Title: Nck2 (Cytoplasmic protein NCK2), Mus musculus

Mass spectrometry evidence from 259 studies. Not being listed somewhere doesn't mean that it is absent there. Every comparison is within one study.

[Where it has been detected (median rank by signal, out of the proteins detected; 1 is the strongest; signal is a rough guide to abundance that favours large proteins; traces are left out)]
nucleus pulposus	#640 of 4300 (1 study)
glomeruli	#1200 of 9700 (1 study)
kidney glomerulus	#1300 of 8800 (1 study)
spinal cord neural stem cells	#1200 of 5400 (1 study)
glomerulus	#1300 of 5100 (4 studies, 840 to 2600)
spinal cord stem cell cultures	#2000 of 7700 (1 study)
thalamus	#2300 of 8800 (1 study)
mini-oocytes	#1900 of 6000 (1 study)
hippocampal neurons	#2100 of 7300 (2 studies, 1900 to 2300)
pancreatic cancer organoids	#1800 of 5100 (1 study)
pancreas	#2300 of 7900 (1 study)
thymus	#2300 of 7800 (3 studies, 2100 to 3400)
embryonic cerebral cortex	#2000 of 6200 (2 studies, 1900 to 2100)
hippocampus	#1800 of 4500 (34 studies, middle half 1500 to 2400)
podocytes	#2000 of 5500 (2 studies, 1200 to 2700)
hepatoma cells	#2500 of 8600 (1 study)
large intestine	#2400 of 7300 (1 study)
stomach	#2500 of 7700 (3 studies, 2300 to 2700)
prefrontal cortex	#2100 of 5600 (4 studies, 1600 to 2700)
mast cells	#2300 of 6600 (1 study)
mesangial cells	#1700 of 3500 (1 study)
MEF cells	#2100 of 5100 (1 study)
forebrain excitatory neurons	#2000 of 4700 (1 study)
sublingual gland	#1900 of 3900 (1 study)
lung	#2400 of 6300 (15 studies, middle half 2000 to 2700)
pancreatic islets	#2800 of 8400 (3 studies, 1500 to 3500)
intestinal epithelial cells	#2600 of 7300 (1 study)
brain	#2400 of 5900 (28 studies, middle half 2100 to 3000)
submandibular gland	#2000 of 3900 (1 study)
frontal cortex	#2300 of 5400 (2 studies, 1900 to 2800)
Hepa 1-6 cells	#2800 of 7800 (1 study)
cerebral cortex	#2600 of 6600 (9 studies, middle half 2300 to 2900)
midbrain	#2300 of 5100 (1 study)
cortical neurons (Mus musculus with West Nile virus)	#2300 of 4800 (1 study)
quadriceps muscle	#2200 of 4700 (2 studies, 1800 to 2700)
intestine	#2900 of 7600 (3 studies, 2300 to 3500)
neocortex	#2400 of 5100 (1 study)
muscle	#2000 of 3500 (1 study)
cardiac outflow tract	#2700 of 6200 (1 study)
small intestine epithelium	#2400 of 4900 (1 study)
small intestine	#2700 of 6000 (2 studies, 2300 to 3100)
sciatic nerve	#2900 of 6700 (4 studies, 2500 to 3600)
cortical astrocytes	#2900 of 6500 (1 study)
lens	#2000 of 3200 (1 study)
LLC cells	#2700 of 5500 (1 study)
posterior presomitic mesoderm	#3100 of 7400 (1 study)
nucleus accumbens	#2700 of 5400 (1 study)
epididymal white adipose tissue	#2800 of 5900 (2 studies, 1800 to 3800)
C2C12 cells	#3100 of 7200 (1 study)
dentate gyrus	#2300 of 3800 (2 studies, 1700 to 2900)
peritoneal mast cells	#2600 of 4700 (1 study)
blastocyst	#2500 of 4400 (3 studies, 1500 to 3200)
striatum	#2900 of 6100 (6 studies, 2000 to 4400)
skeletal muscle	#3100 of 6500 (3 studies, 2200 to 4600)
cortical neurons	#2800 of 5500 (7 studies, 1200 to 3600)
brain endothelial cells	#3300 of 7200 (1 study)
hypothalamus	#3200 of 6700 (4 studies, 2200 to 4200)
spleen	#3200 of 7000 (8 studies, middle half 2300 to 3800)
corpus callosum	#2800 of 5100 (2 studies, 2400 to 3100)
colon	#3400 of 7500 (5 studies, 1700 to 4100)
colon epithelial cells	#3300 of 7300 (2 studies, 3200 to 3400)
muscle stem cells	#3200 of 6900 (1 study)
spermatogonia	#3400 of 7300 (1 study)
B16-F10 cells	#3400 of 7400 (1 study)
brown adipose tissue	#3000 of 5600 (2 studies, 2100 to 3900)
kidney tubules	#3300 of 6600 (1 study)
cortex	#2600 of 4200 (1 study)
gonadal white adipocytes	#3600 of 7600 (1 study)
anterior presomitic mesoderm	#3500 of 7500 (1 study)
spinal cord	#3000 of 5400 (2 studies, 1800 to 4300)
lung fibroblasts	#3500 of 7100 (1 study)
thoracic aorta	#3800 of 7900 (1 study)
neuroblastoma tumor	#3900 of 8200 (2 studies, 3400 to 4400)
cortico-hippocampal neurons	#2700 of 4000 (1 study)
cerebellum	#3500 of 6900 (3 studies, 2200 to 4000)
kidney	#3500 of 6600 (12 studies, middle half 2900 to 3600)
heart	#3000 of 4900 (9 studies, middle half 2500 to 3800)
iKras PDAC cells	#3100 of 5100 (1 study)
CD8+ T cells	#3800 of 7700 (3 studies, 1300 to 5400)
somites	#3800 of 7500 (1 study)
cancer-associated fibroblasts	#3300 of 5500 (1 study)
forebrain	#3800 of 7600 (1 study)
T cells	#3600 of 6500 (2 studies, 2600 to 4500)
ovary	#3900 of 7900 (1 study)
Paneth cells	#3000 of 4600 (1 study)
intestinal crypts	#2800 of 4100 (1 study)
NSC-34 cells	#3500 of 6300 (1 study)
Paneth cells (Mus musculus with Salmonella enterica)	#3100 of 4600 (1 study)
Th2 cells	#3800 of 7200 (2 studies, 3400 to 4300)
primary neurons	#4400 of 9200 (1 study)
colon epithelium (Mus musculus with Citrobacter rodentium)	#3600 of 6300 (1 study)
small cell lung cancer cells	#3500 of 5700 (1 study)
gonadal adipose tissue	#3800 of 6400 (1 study)
BV-2 cells	#4300 of 8100 (1 study)
subcutaneous white adipose tissue	#4000 of 7100 (2 studies, 3900 to 4200)
MH22a cells	#3800 of 6300 (1 study)
MutuDC cells	#3900 of 6400 (1 study)
testis	#4400 of 8400 (3 studies, 3200 to 5000)
pancreatic cancer cells	#4100 of 7100 (1 study)
lung adenocarcinoma cells	#3700 of 5500 (1 study)
embryo head	#4200 of 7400 (1 study)
N9 microglia	#3900 of 6300 (1 study)
peritoneal macrophages	#4100 of 6800 (1 study)
LM3 cells	#3800 of 5800 (1 study)
embryonic fibroblasts	#4200 of 6900 (10 studies, middle half 3600 to 4700)
round spermatids	#4200 of 7000 (1 study)
diaphragm	#4000 of 6100 (1 study)
macrophages	#3800 of 5500 (2 studies)
visceral adipose tissue	#4100 of 6300 (2 studies, 2400 to 5700)
CD4+ T cells	#4500 of 7500 (2 studies, 4100 to 4900)
liver	#4600 of 7900 (8 studies, middle half 3500 to 5200)
bone marrow-derived macrophages	#4100 of 6200 (5 studies, 2500 to 4900)
primary myoblasts	#4000 of 6000 (1 study)
adipose tissue	#4300 of 6500 (1 study)
subcutaneous adipose tissue	#4200 of 6200 (2 studies, 2600 to 5800)
MIN6 cells	#4900 of 8300 (1 study)
distal colon	#4100 of 6000 (1 study)
NIH-3T3 cells	#4400 of 6800 (1 study)
blood progenitor cells	#4900 of 8300 (1 study)
splenic red pulp macrophages	#4400 of 6400 (1 study)
bone marrow	#4800 of 7600 (2 studies, 4000 to 5700)
dorsal root ganglion	#5400 of 8800 (2 studies, 4800 to 5900)
fibroblasts	#5100 of 7900 (1 study)
ML-1 cells	#4900 of 7100 (1 study)

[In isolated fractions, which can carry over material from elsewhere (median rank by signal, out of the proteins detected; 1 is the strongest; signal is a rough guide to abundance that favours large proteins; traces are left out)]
cerebral cortex, synaptoneurosomes	#1900 of 8600 (1 study)
hippocampus, synaptosomes	#1500 of 5000 (3 studies, 1400 to 2300)

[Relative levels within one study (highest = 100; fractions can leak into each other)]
podocytes 100, mesangial cells 57, glomerular endothelial cells 11
brain 100, kidney 59, liver 47
brain 100, lung 83, small intestine 76, stomach 70, down to liver 22
sciatic nerve 100, dorsal spinal cord 44, dorsal root ganglion 38
fractions of 4T1 cells: small extracellular vesicles 100, large extracellular vesicles 29, blebbisomes 26, motile vesicles 18, down to 2800 g pellet 11

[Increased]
primary B cells from mouse lymph nodes; activated vs naive: 3-fold (n=3)
splenic CD23+ B cells from mice, purified and stimulated in vitro; TLR9 ligand added vs none, in wild-type B cells stimulated with anti-IgM and anti-CD40: 2.9-fold (n=4)
splenic CD23+ B cells from mice, purified and stimulated in vitro; TLR9 ligand added vs none, in Rock1 knockout B cells stimulated with anti-IgM and anti-CD40: 3.5-fold (n=4)
B cells purified from lymph nodes of adult C57BL/6 mice; anti-CD40 + IL-4 (40 h) vs naive: 3.5-fold (n=3)
B cells purified from lymph nodes of adult C57BL/6 mice; anti-IgM + anti-CD40 + IL-4 (40 h) vs naive: 7.1-fold (n=3)
B cells purified from lymph nodes of adult C57BL/6 mice; anti-IgM + IL-4 (40 h) vs naive: 8-fold (n=3)
blastocysts from C57BL/6J female x PWK/PhJ male mice, cultured in vitro from 8-cell embryos vs full-grown oocytes of C57BL/6J female mice; blastocyst vs full-grown oocyte: quantified only in Blastocyst (n=2)
mouse embryonic fibroblasts and early iPSC colonies during reprogramming with Yamanaka factors; day 3 vs day 0 of reprogramming, wild-type: 1.6-fold (n=3)
mouse embryonic fibroblasts and early iPSC colonies during reprogramming with Yamanaka factors; day 3 vs day 0 of reprogramming, CYLD-deficient: 1.7-fold (n=3)
mouse CCE embryonic stem cells; Lsd1 knockout vs wild type: 1.5-fold (n=4)
mouse embryonic stem cell-derived gastruloids; 120 h vs 0 h: 2.1-fold (n=3)
livers of adult female mice after 24 h fasting; hepatocyte Tsc1 knockout with RagA GTP vs wild type: 1.3-fold (n=4)
mouse macrophages in culture; Neisseria OMVs (50 µg/mL, 24 h) vs PBS: 1.6-fold (n=3)
MutuDC dendritic cell line from mouse; CpG vs mock: 2-fold (n=3)
neocortex lysate of CD-1 mice; E15.5 vs E14: 1.7-fold (n=3)
pancreas of mice; cerulein-induced acute pancreatitis vs sham: 1.8-fold (n=6)
sorted male germ cells from mouse testis; early pachytene vs zygotene spermatocytes: 2.7-fold (n=3)
sorted male germ cells from mouse testis; early diplotene vs late pachytene spermatocytes: 2.4-fold (n=3)
testis of six-week-old male C57 mice; NHWD870 (4 mg/kg, 3 weeks) vs untreated: 1.5-fold (n=3)

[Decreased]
single pre-implantation mouse embryos; FOXO inhibitor vs none, both under mTOR inhibitor for 2 days: 1.5-fold (n=5)
single pre-implantation mouse embryos; FOXO inhibitor vs none, both under mTOR inhibitor for 5 days: 1.7-fold (n=4)
single pre-implantation mouse embryos; FOXO inhibitor vs none, both with L-carnitine under mTOR inhibitor for 5 days: 1.7-fold (n=5)
EpCAM+ colonic epithelial cells sorted from distal colon of C57BL/6 mice; wild-type C. rodentium-attached cells (6 dpi) vs uninfected: 1.7-fold (n=3)
EpCAM+ colonic epithelial cells sorted from distal colon of C57BL/6 mice; CRM12 C. rodentium-attached cells (6 dpi) vs uninfected: 1.9-fold (n=3)
EpCAM+ colonic epithelial cells sorted from distal colon of C57BL/6 mice; C. rodentium-attached vs non-attached cells, CRM12 infection at 6 dpi: 1.4-fold (n=3)
mouse CCE embryonic stem cells; catalytic-mutant LSD1 (A540E/K662A) rescue vs Lsd1 knockout: 1.4-fold (n=4)
pancreatic islets of female mice; beta-cell Vps41 knockout vs floxed control: 1.9-fold (n=3)

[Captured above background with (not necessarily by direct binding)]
streptavidin pull-downs of biotinylated proteins from mouse cortical neurons; PSD95 turboID vs cytosolic turboID: 3.8-fold (n=2)
streptavidin pull-downs of biotinylated proteins from cultured mouse embryonic cortical neurons; Myc-BirA*-TRIM67 deltaRING pull-down vs Myc-BirA* alone: 2.1-fold (n=2)
biotinylated proteins captured from hippocampal CA1 pyramidal neurons of mice; PSD95 intrabody-TurboID vs control TurboID, wild-type mice, 1 month: 5.3-fold (n=4)
biotinylated proteins captured from hippocampal CA1 pyramidal neurons of mice; PSD95 intrabody-TurboID vs control TurboID, AppNL-G-F mice, 1 month: 4-fold (n=4)
biotinylated proteins captured from hippocampal CA1 pyramidal neurons of mice; PSD95 intrabody-TurboID vs control TurboID, wild-type mice, 6 months: 4.9-fold (n=4)
biotinylated proteins captured from hippocampal CA1 pyramidal neurons of mice; PSD95 intrabody-TurboID vs control TurboID, AppNL-G-F mice, 6 months: 4.8-fold (n=4); this study has 4 more such comparisons
streptavidin pull-downs of biotinylated proteins from mouse im-PSC-C2 pancreatic fibroblasts; BirA*-GIT1 proximity labelling vs BirA* alone: quantified only in GIT1 bait (n=3)
streptavidin pull-downs of biotinylated proteins from mouse im-PSC-C2 pancreatic fibroblasts; BirA*-β-Pix proximity labelling vs BirA* control: quantified only in β-Pix bait (n=3)
GFP-Trap pull-downs from N-WASP CRISPR knockout mouse KPC pancreatic cancer cells stably expressing GFP or GFP-N-WASP; GFP-N-WASP pull-down vs GFP alone, both unstimulated for 15 min: quantified only in N-WASP 15 min (n=3)
streptavidin pull-downs from somatosensory cortex of Tlx3-Cre mice (layer 5 IT neurons); PSD-targeted TurboID vs cytoplasmic TurboID: 4.2-fold (n=3)
streptavidin pull-downs from somatosensory cortex of Sim1-Cre mice (layer 5 PT neurons); PSD-targeted TurboID vs cytoplasmic TurboID: 3.9-fold (n=3)

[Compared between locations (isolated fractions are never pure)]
extracellular vesicles from mouse 4T1 breast cancer cells; MoVes vs small EVs: 4.9-fold lower (n=3)
extracellular vesicles from mouse 4T1 breast cancer cells; MoVes vs large EVs: 1.9-fold lower (n=3)
Mus musculus; cerebellum vs frontal cortex: 1.7-fold lower (n=8)
Mus musculus; kidney vs brain: 1.7-fold lower (n=2)
Mus musculus nuclear extract; kidney vs liver, ZT4: 2.3-fold higher (n=3)
Mus musculus nuclear extract; kidney vs liver, ZT7: 3.3-fold higher (n=3)
Mus musculus; liver vs brain: 2.1-fold lower (n=2)
Mus musculus nuclear extract; lung vs liver, ZT7: 8.2-fold higher (n=3)
Mus musculus nuclear extract; lung vs liver, ZT10: 11-fold higher (n=3)
Mus musculus; mesangial cells vs endothelial cells: 5-fold higher (n=5)
Mus musculus; sorted mast cells vs total peritoneal exudate cells: 8.9-fold higher (n=6)
Mus musculus; podocytes vs endothelial cells: 8.8-fold higher (n=5)
Mus musculus; thymus vs spleen: quantified only in thymus (n=3)

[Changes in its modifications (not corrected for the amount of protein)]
S90 phosphorylation (O55033): cortex of 4-6 week-old mice; TrkC D240A;D242A knock-in vs wild type: 1.6-fold lower (n=4)
S94 phosphorylation (O55033): ULK1/ULK2 double knockout mouse embryonic fibroblasts; HBSS starvation (1 h) vs fed DMEM, in ULK1-re-expressing cells: 1.5-fold lower (n=5)
Y110 phosphotyrosine (O55033): mouse NMuMG mammary epithelial cells stably expressing the indicated construct; Fgfr2 lacking exon 18 vs full-length Fgfr2: 2.6-fold lower (n=3)